# Cytochrome b5 heme-binding domain-containing protein (cytb-5.2) in Caenorhabditis elegans [O01816]

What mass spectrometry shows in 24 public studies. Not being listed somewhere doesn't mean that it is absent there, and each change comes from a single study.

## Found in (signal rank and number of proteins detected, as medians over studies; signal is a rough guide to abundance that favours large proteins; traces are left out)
• larva  #630 of 3300 (1 study)
• intestine  #530 of 2100 (1 study)
• whole body  #830 of 5100 (5 studies, 770 to 1300)
• whole organism  #850 of 4100 (6 studies, 300 to 1100)
• gonad  #770 of 2500 (1 study)
• germline  #470 of 720 (1 study)
• whole animal  #1200 of 4700 (4 studies, 9 to 2700)
• L4 larva  #780 of 1700 (1 study)
• dauer larva  #1100 of 3100 (1 study)
• adult worm  #940 of 2100 (1 study)
• embryo  #920 of 1900 (1 study)
• young adult  #1500 of 4900 (3 studies, 480 to 2000)

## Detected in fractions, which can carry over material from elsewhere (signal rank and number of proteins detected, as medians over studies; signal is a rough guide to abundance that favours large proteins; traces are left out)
• whole animal, polysomes  #280 of 2900 (1 study)

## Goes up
• L3 larvae (exiting dauer) vs dauer larvae [whole daf-2(e1370) mutant Caenorhabditis elegans larvae]: 3.1× (n=3)

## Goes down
• day 6 vs day 0, wild type [insoluble protein aggregates from Caenorhabditis elegans]: 4.3× (n=3)
• adult day 12 vs adult day 2, both control RNAi [whole adult Caenorhabditis elegans worms fed E. coli HT115]: 1.7× (n=5)

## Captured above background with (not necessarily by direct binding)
• GCN-1 pull-down vs N2 control [GFP-Trap pull-downs from Caenorhabditis elegans]: 2.9× (n=3)

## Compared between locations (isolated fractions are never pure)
• gonad vs intestine, single-worm tissue [Caenorhabditis elegans]: 2.3× lower (n=6)
• gonad vs intestine, tissue pooled from five worms [Caenorhabditis elegans]: 3.3× lower (n=4)
• gonad vs intestine [Caenorhabditis elegans]: 2× lower (n=3)